Mtg2 – Mitochondrial ribosome-associated GTPase 2 in Mus musculus [A2AFK4]

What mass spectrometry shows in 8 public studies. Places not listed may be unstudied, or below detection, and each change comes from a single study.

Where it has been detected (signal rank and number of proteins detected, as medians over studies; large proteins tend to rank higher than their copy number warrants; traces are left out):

mini-oocytes; rank 3700 of 6000 (1 study)
CD8+ T cells; rank 4700 of 6800 (1 study)
kidney; rank 6800 of 11000 (1 study)
brain; rank 7100 of 11000 (1 study)

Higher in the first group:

LPS and IL-4 (24 h) vs naive [CD19+ B cells sorted from lymph nodes of adult C57BL/6 mice]: 2.8-fold (n=3)
anti-CD40 (40 h) vs naive [B cells purified from lymph nodes of adult C57BL/6 mice]: quantified only in CD40 (n=3)
CD3/CD28 activation for 48 h vs non-stimulated, empty vector [primary CD4+ T cells from mice transduced with an empty vector]: 1.6-fold (n=4)
4 weeks vs 1 week of age [kidney of C57BL/6J mice]: 2.2-fold (n=10)

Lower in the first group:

CYLD-deficient vs wild-type, day 3 of reprogramming [mouse embryonic fibroblasts and early iPSC colonies during reprogramming with Yamanaka factors]: 1.7-fold (n=3)
hepatocyte Tsc1 knockout vs wild type [livers of adult female mice after 24 h fasting]: 1.4-fold (n=4)
hepatocyte Tsc1 knockout with RagA GTP vs wild type [livers of adult female mice after 24 h fasting]: 1.7-fold (n=4)